== Chlamydomonas reinhardtii FSD1 (Superoxide dismutase) [A8IGH1] ==

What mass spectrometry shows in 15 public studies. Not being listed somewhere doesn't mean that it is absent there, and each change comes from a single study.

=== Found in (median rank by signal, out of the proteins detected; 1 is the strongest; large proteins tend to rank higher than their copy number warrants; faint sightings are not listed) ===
  cultured cells: rank 130 of 1900 (11 studies, middle half 60 to 170)

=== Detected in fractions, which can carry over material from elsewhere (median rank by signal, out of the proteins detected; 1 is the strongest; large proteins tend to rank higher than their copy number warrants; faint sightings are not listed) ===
  cultured cells, thylakoids: rank 170 of 2200 (1 study)
  cultured cells, culture medium: rank 130 of 690 (1 study)
  thylakoids, BN-PAGE gel region: rank 210 of 820 (1 study)

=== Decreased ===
  cultures of Chlamydomonas reinhardtii low-starch strain CC-4325 sta1-1 grown in TAP medium | 0.2 M NaCl for 18 h vs time-matched control without added NaCl | 1.4x (n=2)

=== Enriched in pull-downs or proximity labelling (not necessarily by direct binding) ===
  anti-HA pull-downs from Chlamydomonas reinhardtii cells | HA-tagged uL5 pull-down (chloramphenicol) vs untagged control pull-down | 11x (n=3)
  anti-HA pull-downs from Chlamydomonas reinhardtii cells | HA-tagged uS3 pull-down (chloramphenicol) vs wild-type untagged control pull-down | 18x (n=3)